## Ucn3, Urocortin-3 in Mus musculus

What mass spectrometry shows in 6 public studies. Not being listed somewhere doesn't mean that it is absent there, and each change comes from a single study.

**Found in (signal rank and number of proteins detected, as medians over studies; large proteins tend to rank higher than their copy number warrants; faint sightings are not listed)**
• pancreatic islets: no. 1500 of 3800 (4 studies, 12 to 2000)

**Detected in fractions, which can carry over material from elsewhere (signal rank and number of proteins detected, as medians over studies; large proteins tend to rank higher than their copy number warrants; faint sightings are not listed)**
• pancreatic islets, culture medium: no. 16 of 110 (1 study)
• pancreas, peptide fraction (molecular weight cut-off filtrate): no. 140 of 470 (1 study)

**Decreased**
• islets of Langerhans from young adult mice; beta-cell Atg7 knockout vs littermate control: 1.9× (n=3)